Proteome of whole intestine from male mice on a high-fat, high-sucrose diet given water (rows 1–406 of 4468)

Male mice were first fed a high-fat, high-sucrose diet and then given a control water solution by mouth for two weeks. This group served as the untreated comparison for mice given metformin, the first-line type 2 diabetes drug. Whole intestinal tissue was taken and its proteins were quantified with isobaric tandem mass tags. The study was designed to examine how the intestine handles dietary fructose and turns it into glucose and other metabolites.

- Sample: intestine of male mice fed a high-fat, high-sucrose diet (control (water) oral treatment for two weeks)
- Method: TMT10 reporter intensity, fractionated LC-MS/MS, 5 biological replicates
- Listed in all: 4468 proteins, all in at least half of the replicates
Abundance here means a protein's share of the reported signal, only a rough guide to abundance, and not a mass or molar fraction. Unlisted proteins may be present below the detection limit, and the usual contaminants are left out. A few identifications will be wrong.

rank	symbol	description	abundance (%)
1	Myh11	Myosin-11	1
2	Aldob	Fructose-bisphosphate aldolase B	0.63
3	Acta2	Actin, aortic smooth muscle	0.63
4	Plec	Plectin	0.57
5	Flna	Filamin-A	0.56
6	Atp1a1	Sodium/potassium-transporting ATPase subunit alpha-1	0.56
7	Rrbp1	Ribosome-binding protein 1	0.49
8	Myh9	Myosin-9	0.49
9	P4hb	Protein disulfide-isomerase	0.48
10	Hsp90b1	Endoplasmin	0.39
11	Krt8	Keratin, type II cytoskeletal 8	0.38
12	Tpm2	Tropomyosin beta chain	0.37
13	Cps1	Carbamoyl-phosphate synthase [ammonia], mitochondrial	0.36
14	Eno1	Alpha-enolase	0.35
15	Krt19	Keratin, type I cytoskeletal 19	0.35
16	Tln1	Talin-1	0.34
17	Hspa8	Heat shock cognate 71 kDa protein	0.34
18	Myh14	Myosin-14	0.33
19	Eef1a1	Elongation factor 1-alpha 1	0.33
20	Atp5f1a	ATP synthase F(1) complex subunit alpha, mitochondrial	0.33
21	Ezr	Ezrin	0.31
22	Krt20	Keratin, type I cytoskeletal 20	0.31
23	Acsl5	Long-chain-fatty-acid--CoA ligase 5	0.3
24	Vcl	Vinculin	0.3
25	Gapdh	Glyceraldehyde-3-phosphate dehydrogenase	0.29
26	Pkm	Pyruvate kinase PKM	0.29
27	Vil1	Villin-1	0.29
28	Pdia3	Protein disulfide-isomerase A3	0.29
29	Fabp1	Fatty acid-binding protein, liver	0.27
30	Hspa5	Endoplasmic reticulum chaperone BiP	0.27
31	Flnb	Filamin-B	0.27
32	Ncl	Nucleolin	0.27
33	Sptbn1	Spectrin beta chain, non-erythrocytic 1	0.27
34	Eef2	Elongation factor 2	0.25
35	Mttp	Microsomal triglyceride transfer protein large subunit	0.25
36	Dync1h1	Cytoplasmic dynein 1 heavy chain 1	0.25
37	Mdh2	Malate dehydrogenase, mitochondrial	0.25
38	Ahnak	AHNAK nucleoprotein (desmoyokin)	0.25
39	Hsp90aa1	Heat shock protein HSP 90-alpha	0.24
40	Aldoa	Fructose-bisphosphate aldolase A	0.24
41	Prdx1	Peroxiredoxin-1	0.24
42	Ckmt1	Creatine kinase U-type, mitochondrial	0.24
43	Actn4	Alpha-actinin-4	0.24
44	Sis	Sucrase isomaltase (alpha-glucosidase)	0.24
45	Tkt	Transketolase	0.24
46	Hadha	Trifunctional enzyme subunit alpha, mitochondrial	0.23
47	Gpi	Glucose-6-phosphate isomerase	0.23
48	Hdlbp	Vigilin	0.23
49	Tkfc	Triokinase/FMN cyclase	0.23
50	Lmna	Prelamin-A/C	0.23
51	Calr	Calreticulin	0.22
52	Fabp2	Fatty acid-binding protein, intestinal	0.22
53	Hspd1	60 kDa heat shock protein, mitochondrial	0.22
54	Tf	Serotransferrin	0.22
55	Ldha	L-lactate dehydrogenase	0.21
56	Papss2	Bifunctional 3'-phosphoadenosine 5'-phosphosulfate synthase 2	0.21
57	Anxa2	Annexin A2	0.21
58	Mylk	Myosin light chain kinase, smooth muscle	0.21
59	Gpd1	Glycerol-3-phosphate dehydrogenase	0.2
60	Vim	Vimentin	0.2
61	Idh1	Isocitrate dehydrogenase [NADP] cytoplasmic	0.2
62	Fcgbp	Fc fragment of IgG-binding protein	0.19
63	Des	Desmin	0.19
64	Immt	MICOS complex subunit Mic60	0.19
65	Mgam	Maltase-glucoamylase	0.19
66	Rbp2	Retinol-binding protein 2	0.19
67	Slc25a5	ADP/ATP translocase 2	0.19
68	Pdia4	Protein disulfide-isomerase A4	0.19
69	H2bc18	Histone H2B type 2-B	0.19
70	Dsp	Desmoplakin	0.19
71	Myo1a	Unconventional myosin-Ia	0.19
72	Aco2	Aconitate hydratase, mitochondrial	0.19
73	Hspa9	Stress-70 protein, mitochondrial	0.19
74	Pgk1	Phosphoglycerate kinase 1	0.19
75	Hspa4	Heat shock 70 kDa protein 4	0.18
76	Hbb-bs	Beta-globin	0.18
77	Vcp	Transitional endoplasmic reticulum ATPase	0.18
78	H3c1	Histone H3.1	0.18
79	Mdh1	Malate dehydrogenase, cytoplasmic	0.18
80	Myh4	Myosin-4	0.18
81	Cltc	Clathrin heavy chain 1	0.18
82	Nherf1	Na(+)/H(+) exchange regulatory cofactor NHE-RF1	0.17
83	Akr1a1	Aldo-keto reductase family 1 member A1	0.17
84	Aldh1b1	Aldehyde dehydrogenase X, mitochondrial	0.17
85	Amy2a5	Pancreatic alpha-amylase 2a5	0.17
86	Hadh	Hydroxyacyl-coenzyme A dehydrogenase, mitochondrial	0.17
87	Pls1	Plastin-1	0.16
88	Uba1	Ubiquitin-like modifier-activating enzyme 1	0.16
89	Msn	Moesin	0.16
90	Fasn	Fatty acid synthase	0.16
91	Myo7b	Unconventional myosin-VIIb	0.16
92	Hsp90ab1	Heat shock protein HSP 90-beta	0.16
93	Hnrnpa2b1	Heterogeneous nuclear ribonucleoproteins A2/B1	0.16
94	Scp2	Sterol carrier protein 2	0.16
95	Hyou1	Hypoxia up-regulated protein 1	0.16
96	Rps3	Small ribosomal subunit protein uS3	0.16
97	Actb	Actin, cytoplasmic 1	0.16
98	Uqcrc2	Cytochrome b-c1 complex subunit 2, mitochondrial	0.15
99	Hnrnpu	Heterogeneous nuclear ribonucleoprotein U	0.15
100	Apoa4	Apolipoprotein A-IV	0.15
101	Lima1	LIM domain and actin-binding protein 1	0.15
102	Synm	Synemin	0.15
103	Cald1	Caldesmon 1	0.15
104	Plcb3	1-phosphatidylinositol 4,5-bisphosphate phosphodiesterase beta-3	0.14
105	Hkdc1	Hexokinase HKDC1	0.14
106	Hspg2	Basement membrane-specific heparan sulfate proteoglycan core protein	0.14
107	Ogdh	2-oxoglutarate dehydrogenase complex component E1	0.14
108	Gsto1	Glutathione S-transferase omega-1	0.14
109	Tpi1	Triosephosphate isomerase	0.14
110	Eif3a	Eukaryotic translation initiation factor 3 subunit A	0.14
111	Anxa4	Annexin A4	0.14
112	Ahcyl2	Putative adenosylhomocysteinase 3	0.14
113	Eppk1	Epiplakin	0.14
114	Lmnb1	Lamin-B1	0.13
115	Cct8	T-complex protein 1 subunit theta	0.13
116	Ces2e	Pyrethroid hydrolase Ces2e	0.13
117	Taldo1	Transaldolase	0.13
118	Cfl1	Cofilin-1	0.13
119	Snd1	Staphylococcal nuclease domain-containing protein 1	0.13
120	Aldh9a1	4-trimethylaminobutyraldehyde dehydrogenase	0.13
121	Muc2	Mucin-2	0.13
122	Lrpprc	Leucine-rich PPR motif-containing protein, mitochondrial	0.13
123	Hba-a1	Alpha globin 1	0.13
124	Gm20390	Nucleoside diphosphate kinase	0.13
125	Phb2	Prohibitin-2	0.13
126	Ehhadh	Peroxisomal bifunctional enzyme	0.13
127	Tagln	Transgelin	0.13
128	Ctnna1	Catenin alpha-1	0.13
129	Ddx5	Probable ATP-dependent RNA helicase DDX5	0.12
130	Sdhb	Succinate dehydrogenase [ubiquinone] iron-sulfur subunit, mitochondrial	0.12
131	Atp5f1b	ATP synthase F(1) complex catalytic subunit beta, mitochondrial	0.12
132	Hsd17b4	Peroxisomal multifunctional enzyme type 2	0.12
133	Cat	Catalase	0.12
134	Sec31a	Protein transport protein Sec31A	0.12
135	Atp1b1	Sodium/potassium-transporting ATPase subunit beta-1	0.12
136	Rps3a	Small ribosomal subunit protein eS1	0.12
137	Copa	Coatomer subunit alpha	0.12
138	Cdh17	Cadherin-17	0.12
139	Pdcd6ip	Programmed cell death 6-interacting protein	0.12
140	Col6a3	Collagen, type VI, alpha 3	0.12
141	Hnrnpk	Heterogeneous nuclear ribonucleoprotein K	0.12
142	Aco1	Cytoplasmic aconitate hydratase	0.12
143	Mthfd1	C-1-tetrahydrofolate synthase, cytoplasmic	0.12
144	Dhrs1	Dehydrogenase/reductase SDR family member 1	0.12
145	Sucla2	Succinate--CoA ligase [ADP-forming] subunit beta, mitochondrial	0.12
146	Akp3	Alkaline phosphatase	0.12
147	H4c1	Histone H4	0.12
148	Ppa1	Inorganic pyrophosphatase	0.11
149	Xdh	Xanthine dehydrogenase/oxidase	0.11
150	Pklr	Pyruvate kinase	0.11
151	Eef1g	Elongation factor 1-gamma	0.11
152	Maoa	Amine oxidase [flavin-containing] A	0.11
153	Gda	Guanine deaminase	0.11
154	Tuba4a	Tubulin alpha chain	0.11
155	Pgd	6-phosphogluconate dehydrogenase, decarboxylating	0.11
156	Acaa2	3-ketoacyl-CoA thiolase, mitochondrial	0.11
157	Hmgb1	High mobility group protein B1	0.11
158	Tufm	Elongation factor Tu, mitochondrial	0.11
159	Wdr1	WD repeat-containing protein 1	0.11
160	H1-4	Histone H1.4	0.11
161	Rpn1	Dolichyl-diphosphooligosaccharide--protein glycosyltransferase subunit 1	0.11
162	Atpif1	ATP synthase F1 subunit epsilon	0.11
163	Cs	Citrate synthase, mitochondrial	0.11
164	Scin	Scinderin	0.11
165	H2ax	Histone H2AX	0.11
166	Cct4	T-complex protein 1 subunit delta	0.11
167	Gpd2	Glycerol-3-phosphate dehydrogenase, mitochondrial	0.11
168	Acox1	Peroxisomal acyl-coenzyme A oxidase 1	0.11
169	Npm1	Nucleophosmin	0.11
170	Atp5po	ATP synthase peripheral stalk subunit OSCP, mitochondrial	0.11
171	Sdha	Succinate dehydrogenase [ubiquinone] flavoprotein subunit, mitochondrial	0.11
172	Tubb4b	Tubulin beta-4B chain	0.11
173	Crip1	Cysteine-rich protein 1	0.1
174	Apob	Apolipoprotein B-100	0.1
175	Stip1	Stress-induced-phosphoprotein 1	0.1
176	Rpl3	Large ribosomal subunit protein uL3	0.1
177	Etfdh	Electron transfer flavoprotein-ubiquinone oxidoreductase, mitochondrial	0.1
178	Cct6a	T-complex protein 1 subunit zeta	0.1
179	Anxa6	Annexin A6	0.1
180	Acat1	Acetyl-CoA acetyltransferase, mitochondrial	0.1
181	Idh3a	Isocitrate dehydrogenase	0.1
182	Fbp2	Fructose-1,6-bisphosphatase isozyme 2	0.1
183	Gsta1	Glutathione S-transferase A1	0.1
184	Acadvl	Very long-chain specific acyl-CoA dehydrogenase, mitochondrial	0.1
185	Krt18	Keratin, type I cytoskeletal 18	0.1
186	Ctnnd1	Catenin delta-1	0.099
187	Aldh18a1	Delta-1-pyrroline-5-carboxylate synthase	0.099
188	Anxa13	Annexin A13	0.099
189	Apoa1	Apolipoprotein A-I	0.098
190	Etfb	Electron transfer flavoprotein subunit beta	0.098
191	Ywhae	14-3-3 protein epsilon	0.098
192	Dstn	Destrin	0.098
193	Akr1b1	Aldo-keto reductase family 1 member B1	0.098
194	Suclg2	Succinate--CoA ligase [GDP-forming] subunit beta, mitochondrial	0.097
195	Vdac1	Non-selective voltage-gated ion channel VDAC1	0.097
196	Ahcy	Adenosylhomocysteinase	0.097
197	Khsrp	Far upstream element-binding protein 2	0.097
198	Rps2	Small ribosomal subunit protein uS5	0.096
199	Eprs1	Bifunctional glutamate/proline--tRNA ligase	0.096
200	Lgals2	Galectin-2	0.096
201	Ap2b1	AP-2 complex subunit beta	0.096
202	Rps4x	Small ribosomal subunit protein eS4	0.096
203	Tomm70	Mitochondrial import receptor subunit TOM70	0.095
204	Uqcrfs1	Cytochrome b-c1 complex subunit Rieske, mitochondrial	0.094
205	Kif5b	Kinesin-1 heavy chain	0.094
206	Fh	Fumarate hydratase, mitochondrial	0.093
207	Serpinb1a	Leukocyte elastase inhibitor A	0.093
208	Cbr1	Carbonyl reductase [NADPH] 1	0.093
209	Prkcsh	Glucosidase 2 subunit beta	0.092
210	Ptma	Prothymosin alpha	0.092
211	Lta4h	Leukotriene A-4 hydrolase	0.092
212	Atp5c1	ATP synthase subunit gamma	0.091
213	Mtarc2	Mitochondrial amidoxime reducing component 2	0.091
214	C3	Complement C3	0.09
215	Tmsb4x	Thymosin beta-4	0.089
216	Ddx3x	ATP-dependent RNA helicase DDX3X	0.089
217	Myl9	Myosin regulatory light polypeptide 9	0.089
218	Ppia	Peptidyl-prolyl cis-trans isomerase A	0.089
219	Otc	Ornithine transcarbamylase, mitochondrial	0.089
220	Ugdh	UDP-glucose 6-dehydrogenase	0.089
221	Lasp1	LIM and SH3 domain protein 1	0.088
222	Iqgap2	Ras GTPase-activating-like protein IQGAP2	0.088
223	Anxa5	Annexin A5	0.088
224	Rpl7	Large ribosomal subunit protein uL30	0.088
225	Eef1d	Elongation factor 1-delta	0.088
226	Trap1	Heat shock protein 75 kDa, mitochondrial	0.088
227	Lad1	Ladinin-1	0.087
228	Sfpq	Splicing factor, proline- and glutamine-rich	0.087
229	Sord	Sorbitol dehydrogenase	0.087
230	Cct2	T-complex protein 1 subunit beta	0.086
231	Txn	Thioredoxin	0.086
232	Clca1	Calcium-activated chloride channel regulator 1	0.086
233	Arcn1	Coatomer subunit delta	0.086
234	Cttn	Src substrate cortactin	0.085
235	Lmnb2	Lamin-B2	0.085
236	Atp2a2	Sarcoplasmic/endoplasmic reticulum calcium ATPase 2	0.085
237	Coro1a	Coronin-1A	0.085
238	Eif4b	Eukaryotic translation initiation factor 4B	0.084
239	Rpl12	Large ribosomal subunit protein uL11	0.084
240	Pdia6	Protein disulfide-isomerase A6	0.084
241	Cct3	T-complex protein 1 subunit gamma	0.084
242	Pa2g4	Proliferation-associated protein 2G4	0.084
243	Fkbp4	Peptidyl-prolyl cis-trans isomerase FKBP4	0.083
244	Eif4a1	Eukaryotic initiation factor 4A-I	0.083
245	Canx	Calnexin	0.082
246	Map4	Microtubule-associated protein 4	0.082
247	Pdzk1	Na(+)/H(+) exchange regulatory cofactor NHE-RF3	0.082
248	Pdia2	Protein disulfide-isomerase A2	0.081
249	Hnrnpm	Heterogeneous nuclear ribonucleoprotein M	0.081
250	Gsn	Gelsolin	0.081
251	Serpina1a	Alpha-1-antitrypsin 1-1	0.081
252	Rps16	Small ribosomal subunit protein uS9	0.08
253	Rab1b	Ras-related protein Rab-1B	0.08
254	Iqgap1	Ras GTPase-activating-like protein IQGAP1	0.08
255	Cavin1	Caveolae-associated protein 1	0.08
256	Chdh	Choline dehydrogenase, mitochondrial	0.08
257	Cotl1	Coactosin-like protein	0.079
258	Pfn1	Profilin-1	0.079
259	Mvp	Major vault protein	0.079
260	Adh1	Alcohol dehydrogenase 1	0.079
261	Pacsin2	Protein kinase C and casein kinase substrate in neurons protein 2	0.079
262	Atp5pb	ATP synthase peripheral stalk subunit b, mitochondrial	0.079
263	Uqcrc1	Cytochrome b-c1 complex subunit 1, mitochondrial	0.078
264	Oat	Ornithine aminotransferase, mitochondrial	0.078
265	Hmgb2	High mobility group protein B2	0.078
266	Aldh1l1	Cytosolic 10-formyltetrahydrofolate dehydrogenase	0.078
267	Cndp2	Cytosolic non-specific dipeptidase	0.077
268	Got2	Aspartate aminotransferase, mitochondrial	0.077
269	Tcp1	T-complex protein 1 subunit alpha	0.077
270	Rps7	Small ribosomal subunit protein eS7	0.077
271	Cct7	T-complex protein 1 subunit eta	0.077
272	Anpep	Aminopeptidase N	0.076
273	Gmds	GDP-mannose 4,6 dehydratase	0.076
274	Numa1	Nuclear mitotic apparatus protein 1	0.076
275	Rps6ka1	Ribosomal protein S6 kinase	0.076
276	Lamc1	Laminin subunit gamma-1	0.076
277	Myl6	Myosin light polypeptide 6	0.074
278	Ganab	Neutral alpha-glucosidase AB	0.074
279	Psma3	Proteasome subunit alpha type-3	0.074
280	Hnrnpul2	Heterogeneous nuclear ribonucleoprotein U-like protein 2	0.074
281	Cand1	Cullin-associated NEDD8-dissociated protein 1	0.074
282	Actn1	Alpha-actinin cytoskeletal isoform	0.074
283	Txnrd1	Thioredoxin reductase 1, cytoplasmic	0.073
284	Abcd3	ATP-binding cassette sub-family D member 3	0.073
285	Dpysl2	Dihydropyrimidinase-related protein 2	0.073
286	Lmo7	LIM domain only 7	0.073
287	Cap1	Adenylyl cyclase-associated protein 1	0.073
288	Cpt2	Carnitine O-palmitoyltransferase 2, mitochondrial	0.072
289	Gcn1	Stalled ribosome sensor GCN1	0.072
290	Cobl	Protein cordon-bleu	0.072
291	Actr3	Actin-related protein 3	0.072
292	Sec24d	Sec24-related gene family, member D (S. cerevisiae)	0.072
293	Dhrs4	Dehydrogenase/reductase SDR family member 4	0.072
294	Hspe1-rs1	CPN10-like protein	0.072
295	Arg2	Arginase-2, mitochondrial	0.071
296	Thrap3	Thyroid hormone receptor-associated protein 3	0.071
297	Vars1	Valine--tRNA ligase	0.071
298	Rps11	Small ribosomal subunit protein uS17	0.071
299	Lct	Lactase	0.071
300	Rnh1	Ribonuclease inhibitor	0.071
301	Cgn	Cingulin	0.071
302	Vdac2	Outer mitochondrial membrane protein porin 2	0.071
303	Coro1c	Coronin-1C	0.071
304	Dlat	Dihydrolipoyllysine-residue acetyltransferase component of pyruvate dehydrogenase complex, mitochondrial	0.071
305	Gsta4	Glutathione S-transferase A4	0.071
306	Glud1	Glutamate dehydrogenase 1, mitochondrial	0.071
307	Misp	Mitotic interactor and substrate of PLK1	0.07
308	Gfpt1	Glutamine--fructose-6-phosphate aminotransferase [isomerizing] 1	0.07
309	Hmgcs2	Hydroxymethylglutaryl-CoA synthase, mitochondrial	0.07
310	Pfkp	ATP-dependent 6-phosphofructokinase	0.07
311	Capzb	F-actin-capping protein subunit beta	0.07
312	Phb1	Prohibitin 1	0.07
313	Akr1c13	Aldo-keto reductase family 1 member C13	0.069
314	Dars1	Aspartate--tRNA ligase, cytoplasmic	0.069
315	Samhd1	Deoxynucleoside triphosphate triphosphohydrolase SAMHD1	0.068
316	Pzp	Pregnancy zone protein	0.068
317	Atp5pd	ATP synthase peripheral stalk subunit d, mitochondrial	0.068
318	Lap3	Cytosol aminopeptidase	0.068
319	Eef1b	Elongation factor 1-beta	0.068
320	Dlst	Dihydrolipoyllysine-residue succinyltransferase component of 2-oxoglutarate dehydrogenase complex, mitochondrial	0.068
321	Sfn	14-3-3 protein sigma	0.068
322	Rps27a	Ubiquitin-ribosomal protein eS31 fusion protein	0.067
323	Rpl23a	Large ribosomal subunit protein uL23	0.067
324	Arpc1b	Actin-related protein 2/3 complex subunit 1B	0.067
325	Tpr	Nucleoprotein TPR	0.067
326	Csrp1	Cysteine and glycine-rich protein 1	0.067
327	Eif4g1	Eukaryotic translation initiation factor 4 gamma 1	0.067
328	Slc3a2	Amino acid transporter heavy chain SLC3A2	0.067
329	Rbmx	RNA-binding motif protein, X chromosome	0.067
330	Nudc	Nuclear migration protein nudC	0.067
331	Rplp0	Large ribosomal subunit protein uL10	0.067
332	Acly	ATP-citrate synthase	0.067
333	Ndufs1	NADH-ubiquinone oxidoreductase 75 kDa subunit, mitochondrial	0.067
334	Rpl13	Large ribosomal subunit protein eL13	0.066
335	Tagln2	Transgelin-2	0.066
336	Xpnpep1	Xaa-Pro aminopeptidase 1	0.066
337	Erlin2	Erlin-2	0.066
338	Rps5	Small ribosomal subunit protein uS7	0.066
339	Hint1	Adenosine 5'-monophosphoramidase HINT1	0.066
340	Tpm4	Tropomyosin alpha-4 chain	0.066
341	Cdh1	Cadherin-1	0.065
342	Pgm2	Phosphopentomutase	0.065
343	Yars1	Tyrosine--tRNA ligase, cytoplasmic	0.065
344	Clta	Clathrin light chain	0.065
345	Ckm	Creatine kinase M-type	0.065
346	Lamb1	Laminin subunit beta-1	0.064
347	Gpd1l	Glycerol-3-phosphate dehydrogenase 1-like protein	0.064
348	Got1	Aspartate aminotransferase, cytoplasmic	0.064
349	Acadl	Long-chain specific acyl-CoA dehydrogenase, mitochondrial	0.064
350	Psma4	Proteasome subunit alpha type-4	0.064
351	Lrrc59	Leucine-rich repeat-containing protein 59	0.064
352	Anp32a	Acidic leucine-rich nuclear phosphoprotein 32 family member A	0.064
353	Psmc1	26S proteasome regulatory subunit 4	0.063
354	Cox5b	Cytochrome c oxidase subunit 5B, mitochondrial	0.063
355	Rpl5	Large ribosomal subunit protein uL18	0.063
356	Psme1	Proteasome activator complex subunit 1	0.063
357	Rps10	Small ribosomal subunit protein eS10	0.063
358	Ywhag	14-3-3 protein gamma	0.063
359	Ranbp2	E3 SUMO-protein ligase RanBP2	0.062
360	Tjp2	Tight junction protein ZO-2	0.062
361	Aars1	Alanine--tRNA ligase, cytoplasmic	0.062
362	Cnn1	Calponin-1	0.062
363	Cyb5r3	NADH-cytochrome b5 reductase 3	0.062
364	Rps9	Small ribosomal subunit protein uS4	0.062
365	Hnrnpf	Heterogeneous nuclear ribonucleoprotein F	0.062
366	Adh6a	Alcohol dehydrogenase 6A (class V)	0.062
367	Ywhaz	14-3-3 protein zeta/delta	0.062
368	Dcn	Decorin	0.062
369	Khk	Ketohexokinase	0.061
370	Por	NADPH--cytochrome P450 reductase	0.061
371	Rps18	Small ribosomal subunit protein uS13	0.061
372	Atic	Bifunctional purine biosynthesis protein ATIC	0.061
373	Hnrnpc	Heterogeneous nuclear ribonucleoproteins C1/C2	0.061
374	Dld	Dihydrolipoyl dehydrogenase, mitochondrial	0.061
375	Rars1	Arginine--tRNA ligase, cytoplasmic	0.061
376	Qars	Glutaminyl-tRNA synthetase	0.061
377	Eif2s3x	Eukaryotic translation initiation factor 2 subunit 3, X-linked	0.061
378	Ndufa4	Cytochrome c oxidase subunit NDUFA4	0.061
379	Gdi2	Rab GDP dissociation inhibitor beta	0.06
380	Lcp1	Plastin-2	0.06
381	Pafah1b1	Platelet-activating factor acetylhydrolase IB subunit beta	0.06
382	Prdx6	Peroxiredoxin-6	0.06
383	Nono	Non-POU domain-containing octamer-binding protein	0.06
384	Ssb	Lupus La protein homolog	0.06
385	Tgm2	Protein-glutamine gamma-glutamyltransferase 2	0.06
386	Rpl8	Large ribosomal subunit protein uL2	0.059
387	Ehd1	EH domain-containing protein 1	0.059
388	Acadm	Medium-chain specific acyl-CoA dehydrogenase, mitochondrial	0.059
389	Aldh2	Aldehyde dehydrogenase, mitochondrial	0.059
390	Fhl1	Four and a half LIM domains protein 1	0.059
391	Rpl35a	Large ribosomal subunit protein eL33	0.059
392	Aldh1a1	Aldehyde dehydrogenase 1A1	0.059
393	Slc25a24	Mitochondrial adenyl nucleotide antiporter SLC25A24	0.058
394	Sod1	Superoxide dismutase [Cu-Zn]	0.058
395	Arfgap3	ADP-ribosylation factor GTPase-activating protein 3	0.058
396	Golm1	Golgi membrane protein 1	0.058
397	Gars1	Glycine--tRNA ligase	0.058
398	Mme	Neprilysin	0.058
399	Pabpc1	Polyadenylate-binding protein 1	0.058
400	Lgals4	Galectin-4	0.058
401	Pdha1	Pyruvate dehydrogenase E1 component subunit alpha, somatic form, mitochondrial	0.058
402	Idh3b	Isocitrate dehydrogenase	0.057
403	Dctn1	Dynactin subunit 1	0.057
404	Dnaja1	DnaJ homolog subfamily A member 1	0.057
405	Uqcrb	Cytochrome b-c1 complex subunit 7	0.057
406	Bsg	Basigin	0.057

The most abundant proteins come from two layers of the gut wall: smooth muscle of the muscularis (myosin-11, smooth muscle actin, tropomyosin beta) and the absorptive epithelium (villin-1, keratins 8, 19 and 20, sucrase-isomaltase, liver fatty acid-binding protein, microsomal triglyceride transfer protein). Aldolase B and triokinase, which act on fructose after its first phosphorylation step, rank high, as does carbamoyl-phosphate synthase 1, an enzyme enterocytes use to make citrulline. Albumin ranks near the top and probably reflects blood and interstitial fluid retained in the tissue.